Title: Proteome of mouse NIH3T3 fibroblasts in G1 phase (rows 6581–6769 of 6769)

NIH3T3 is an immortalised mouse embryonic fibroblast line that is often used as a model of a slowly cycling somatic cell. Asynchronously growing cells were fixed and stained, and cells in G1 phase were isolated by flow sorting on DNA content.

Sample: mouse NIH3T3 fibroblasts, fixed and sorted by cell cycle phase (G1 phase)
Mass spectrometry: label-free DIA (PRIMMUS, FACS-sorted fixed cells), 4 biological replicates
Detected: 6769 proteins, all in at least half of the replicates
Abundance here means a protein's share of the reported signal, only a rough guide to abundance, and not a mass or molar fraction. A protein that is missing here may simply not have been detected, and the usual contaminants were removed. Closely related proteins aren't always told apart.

Rogdi (Protein rogdi homolog): 2.5 ppm; Zfhx3 (Zinc finger homeobox protein 3): 2.5 ppm; Fez1 (Fasciculation and elongation protein zeta-1): 2.5 ppm; Cdc20 (Cell division cycle protein 20 homolog): 2.4 ppm; Pttg1 (Securin): 2.4 ppm; Dennd6a (Protein DENND6A): 2.4 ppm; Slc25a25 (Mitochondrial adenyl nucleotide antiporter SLC25A25): 2.4 ppm; Mlxip (MLX-interacting protein): 2.4 ppm; Tapbpl (Tapasin-related protein): 2.4 ppm; Gabpb1 (GA-binding protein subunit beta-1): 2.4 ppm; Mical3 ([F-actin]-monooxygenase MICAL3): 2.4 ppm; Ankrd27 (Ankyrin repeat domain-containing protein 27): 2.4 ppm; Dis3l (DIS3-like exonuclease 1): 2.3 ppm; Tgfb1 (Transforming growth factor beta-1 proprotein): 2.3 ppm; Prdm15 (PR domain zinc finger protein 15): 2.3 ppm; Polg2 (DNA polymerase subunit gamma-2): 2.3 ppm; Cep68 (Centrosomal protein of 68 kDa): 2.3 ppm; Itgb7 (Integrin beta-7): 2.3 ppm; Znf263 (Zinc finger protein 263): 2.3 ppm; Znf451 (E3 SUMO-protein ligase ZNF451): 2.3 ppm; Gnptab (N-acetylglucosamine-1-phosphotransferase subunits alpha/beta): 2.3 ppm; Tcf7l1 (Transcription factor 7-like 1): 2.3 ppm; Fam117b (Protein FAM117B): 2.3 ppm; Mad2l2 (Mitotic spindle assembly checkpoint protein MAD2B): 2.2 ppm.
Spp1 (Osteopontin): 2.2 ppm; Ets1 (Protein C-ets-1): 2.2 ppm; Cd244 (Natural killer cell receptor 2B4): 2.2 ppm; Cpne8 (Copine-8): 2.2 ppm; Cep78 (Centrosomal protein of 78 kDa): 2.2 ppm; Miga1 (Mitoguardin 1): 2.2 ppm; Fastkd1 (FAST kinase domain-containing protein 1, mitochondrial): 2.2 ppm; Tnn (Tenascin-N): 2.2 ppm; Mllt10 (Protein AF-10): 2.2 ppm; Trim65 (E3 ubiquitin-protein ligase TRIM65): 2.2 ppm; Cep70 (Centrosomal protein of 70 kDa): 2.1 ppm; E2f3 (Transcription factor E2F3): 2.1 ppm; Unc119 (Protein unc-119 homolog A): 2.1 ppm; Sh3bp5l (SH3 domain-binding protein 5-like): 2.1 ppm; Mul1 (Mitochondrial ubiquitin ligase activator of NFKB 1): 2.1 ppm; Mast2 (Microtubule-associated serine/threonine-protein kinase 2): 2.1 ppm; Capn15 (Calpain-15): 2.1 ppm; C2cd2 (C2 domain-containing protein 2): 2.1 ppm; Wrap73 (WD repeat-containing protein WRAP73): 2.1 ppm; Dusp11 (RNA/RNP complex-1-interacting phosphatase): 2.1 ppm; Gtse1 (G2 and S phase-expressed protein 1): 2.1 ppm; Itpkc (Inositol-trisphosphate 3-kinase C): 2 ppm; Taf3 (Transcription initiation factor TFIID subunit 3): 2 ppm; Trmu (Mitochondrial tRNA-specific 2-thiouridylase 1): 2 ppm.
Resf1 (Retroelement silencing factor 1): 2 ppm; Crocc (Rootletin): 2 ppm; Slc35a1 (CMP-sialic acid transporter): 2 ppm; Zswim3 (Zinc finger SWIM domain-containing protein 3): 2 ppm; Rfx5 (DNA-binding protein Rfx5): 2 ppm; Tmem41a (Transmembrane protein 41A): 2 ppm; Dgke (Diacylglycerol kinase epsilon): 2 ppm; Peg10 (Retrotransposon-derived protein PEG10): 2 ppm; Tnks (Poly [ADP-ribose] polymerase tankyrase-1): 1.9 ppm; Ndst1 (Bifunctional heparan sulfate N-deacetylase/N-sulfotransferase 1): 1.9 ppm; Stk16 (Serine/threonine-protein kinase 16): 1.9 ppm; Tprn (Taperin): 1.9 ppm; Foxm1 (Forkhead box protein M1): 1.9 ppm; Scai (Protein SCAI): 1.9 ppm; Itgb3 (Integrin beta-3): 1.9 ppm; Ccp110 (Centriolar coiled-coil protein of 110 kDa): 1.9 ppm; Rundc1 (RUN domain-containing protein 1): 1.9 ppm; Rpgrip1l (Protein fantom): 1.9 ppm; Plekha1 (Pleckstrin homology domain-containing family A member 1): 1.8 ppm; Gtf2ird1 (General transcription factor II-I repeat domain-containing protein 1): 1.8 ppm; Tef (Thyrotroph embryonic factor): 1.8 ppm; Rdh12 (Retinol dehydrogenase 12): 1.8 ppm; Znf524 (Zinc finger protein 524): 1.8 ppm; Rbbp8 (DNA endonuclease RBBP8): 1.8 ppm.
Spire2 (Protein spire homolog 2): 1.8 ppm; Dpagt1 (UDP-N-acetylglucosamine--dolichyl-phosphate N-acetylglucosaminephosphotransferase): 1.8 ppm; Lrp2 (Low-density lipoprotein receptor-related protein 2): 1.8 ppm; Atg101 (Autophagy-related protein 101): 1.7 ppm; Mlycd (Malonyl-CoA decarboxylase, mitochondrial): 1.7 ppm; Spin4 (Spindlin-4): 1.7 ppm; Lpin3 (Phosphatidate phosphatase LPIN3): 1.7 ppm; Clcn6 (H(+)/Cl(-) exchange transporter 6): 1.7 ppm; Ap5m1 (AP-5 complex subunit mu-1): 1.7 ppm; Ptprn (Receptor-type tyrosine-protein phosphatase-like N): 1.7 ppm; Ttc38 (Tetratricopeptide repeat protein 38): 1.7 ppm; Pld2 (Phospholipase D2): 1.7 ppm; Casp8ap2 (CASP8-associated protein 2): 1.7 ppm; Ankrd9 (Ankyrin repeat domain-containing protein 9): 1.7 ppm; Q8R092 (Protein C1orf43 homolog): 1.7 ppm; Tnfrsf1a (Tumor necrosis factor receptor superfamily member 1A): 1.6 ppm; Tfpt (TCF3 fusion partner homolog): 1.6 ppm; Ubl3 (Ubiquitin-like protein 3): 1.6 ppm; Tyw5 (tRNA wybutosine-synthesizing protein 5): 1.6 ppm; Inpp4b (Type II inositol 3,4-bisphosphate 4-phosphatase): 1.6 ppm; FRRS1 (Ferric-chelate reductase 1): 1.6 ppm; Mcm8 (DNA helicase MCM8): 1.6 ppm; Runx1 (Runt-related transcription factor 1): 1.6 ppm; Idua (Alpha-L-iduronidase): 1.6 ppm.
Prorsd1 (Prolyl-tRNA synthetase associated domain-containing protein 1): 1.6 ppm; Tdrp (Testis development-related protein): 1.6 ppm; Ctu1 (Cytoplasmic tRNA 2-thiolation protein 1): 1.6 ppm; Slco3a1 (Solute carrier organic anion transporter family member 3A1): 1.5 ppm; Mapkap1 (Target of rapamycin complex 2 subunit MAPKAP1): 1.5 ppm; Camsap3 (Calmodulin-regulated spectrin-associated protein 3): 1.5 ppm; Gps2 (G protein pathway suppressor 2): 1.5 ppm; Abhd14a (Protein ABHD14A): 1.5 ppm; Msl3 (MSL complex subunit 3): 1.5 ppm; Sumo3 (Small ubiquitin-related modifier 3): 1.5 ppm; Syn1 (Synapsin-1): 1.5 ppm; Wdr24 (GATOR2 complex protein WDR24): 1.5 ppm; Neil1 (Endonuclease 8-like 1): 1.5 ppm; Setdb2 (Histone-lysine N-methyltransferase SETDB2): 1.5 ppm; Shprh (E3 ubiquitin-protein ligase SHPRH): 1.5 ppm; Pls1 (Plastin-1): 1.4 ppm; Rgl2 (Ral guanine nucleotide dissociation stimulator-like 2): 1.4 ppm; Ikzf5 (Zinc finger protein Pegasus): 1.4 ppm; Abl1 (Tyrosine-protein kinase ABL1): 1.4 ppm; Slc30a1 (Proton-coupled zinc antiporter SLC30A1): 1.4 ppm; Q9CQ90 (Uncharacterized protein C9orf85 homolog): 1.4 ppm; Lama2 (Laminin subunit alpha-2): 1.4 ppm; Gpr180 (Integral membrane protein GPR180): 1.4 ppm; Ssh2 (Protein phosphatase Slingshot homolog 2): 1.4 ppm.
Kdm5d (Lysine-specific demethylase 5D): 1.4 ppm; Dlgap3 (Disks large-associated protein 3): 1.4 ppm; Irf2 (Interferon regulatory factor 2): 1.3 ppm; Pnpla2 (Patatin-like phospholipase domain-containing protein 2): 1.3 ppm; Cdca5 (Sororin): 1.3 ppm; Agtpbp1 (Cytosolic carboxypeptidase 1): 1.3 ppm; Tbc1d4 (TBC1 domain family member 4): 1.3 ppm; Lmtk2 (Serine/threonine-protein kinase LMTK2): 1.3 ppm; Herpud1 (Homocysteine-responsive endoplasmic reticulum-resident ubiquitin-like domain member 1 protein): 1.3 ppm; Nlrc5 (Protein NLRC5): 1.3 ppm; Slc25a35 (Solute carrier family 25 member 35): 1.3 ppm; Loxl4 (Lysyl oxidase homolog 4): 1.3 ppm; B4galt5 (Beta-1,4-galactosyltransferase 5): 1.3 ppm; Rtn1 (Reticulon-1): 1.3 ppm; Dvl1 (Segment polarity protein dishevelled homolog DVL-1): 1.3 ppm; Actn3 (Alpha-actinin-3): 1.3 ppm; Fam185a (Protein FAM185A): 1.2 ppm; Kdelr1 (ER lumen protein-retaining receptor 1): 1.2 ppm; Katnbl1 (KATNB1-like protein 1): 1.2 ppm; Nmnat3 (Nicotinamide/nicotinic acid mononucleotide adenylyltransferase 3): 1.2 ppm; Fbln1 (Fibulin-1): 1.2 ppm; Ndufv3 (NADH dehydrogenase [ubiquinone] flavoprotein 3, mitochondrial): 1.2 ppm; Dtx2 (Probable E3 ubiquitin-protein ligase DTX2): 1.2 ppm; Spns1 (Protein spinster homolog 1): 1.2 ppm.
Uvssa (UV-stimulated scaffold protein A): 1.2 ppm; Mthfr (Methylenetetrahydrofolate reductase (NADPH)): 1.1 ppm; Polm (DNA-directed DNA/RNA polymerase mu): 1.1 ppm; Hus1 (Checkpoint protein HUS1): 1.1 ppm; Klhdc10 (Kelch domain-containing protein 10): 1.1 ppm; Tgfbr1 (TGF-beta receptor type-1): 1.1 ppm; Faap100 (Fanconi anemia core complex-associated protein 100): 1.1 ppm; Maz (Myc-associated zinc finger protein): 1.1 ppm; Radil (Ras-associating and dilute domain-containing protein): 1.1 ppm; Gmcl1 (Germ cell-less protein-like 1): 1 ppm; R3hdm2 (R3H domain-containing protein 2): 1 ppm; Whr1 (Winged helix repair factor 1): 1 ppm; Bst2 (Bone marrow stromal antigen 2): 1 ppm; Arf1 (ADP-ribosylation factor 1): 1 ppm; Clk4 (Dual specificity protein kinase CLK4): 0.98 ppm; Tp53 (Cellular tumor antigen p53): 0.97 ppm; Mtco1 (Cytochrome c oxidase subunit 1): 0.97 ppm; Abca2 (ATP-binding cassette sub-family A member 2): 0.95 ppm; Znf740 (Zinc finger protein 740): 0.93 ppm; Trmt44 (Probable tRNA (uracil-O(2)-)-methyltransferase): 0.89 ppm; Uqcc5 (Ubiquinol-cytochrome c reductase complex assembly factor 5): 0.88 ppm; Lcor (Ligand-dependent corepressor): 0.88 ppm; Rnf168 (E3 ubiquitin-protein ligase RNF168): 0.87 ppm; Lrrc1 (Leucine-rich repeat-containing protein 1): 0.85 ppm.
Sesn3 (Sestrin-3): 0.83 ppm; Dzip3 (E3 ubiquitin-protein ligase DZIP3): 0.83 ppm; Senp2 (Sentrin-specific protease 2): 0.8 ppm; Mysm1 (Deubiquitinase MYSM1): 0.8 ppm; Ferry3 (FERRY endosomal RAB5 effector complex subunit 3): 0.71 ppm; Ift43 (Intraflagellar transport protein 43 homolog): 0.7 ppm; Foxn3 (Forkhead box protein N3): 0.69 ppm; Kat6b (Histone acetyltransferase KAT6B): 0.69 ppm; Tmem260 (Protein O-mannosyl-transferase TMEM260): 0.63 ppm; Znf131 (Zinc finger protein 131): 0.63 ppm; Alg1 (Chitobiosyldiphosphodolichol beta-mannosyltransferase): 0.61 ppm; Zkscan1 (Zinc finger protein with KRAB and SCAN domains 1): 0.58 ppm; Cinp (Cyclin-dependent kinase 2-interacting protein): 0.57 ppm; Tnrc6c (Trinucleotide repeat-containing gene 6C protein): 0.54 ppm; Knl1 (Outer kinetochore KNL1 complex subunit KNL1): 0.5 ppm; Nudt19 (Acyl-coenzyme A diphosphatase NUDT19): 0.46 ppm; Letmd1 (LETM1 domain-containing protein 1): 0.44 ppm; Kics2 (KICSTOR subunit 2): 0.38 ppm; Sidt2 (SID1 transmembrane family member 2): 0.27 ppm; Ttc17 (Tetratricopeptide repeat protein 17): 0.24 ppm; Cptp (Ceramide-1-phosphate transfer protein): 0.083 ppm.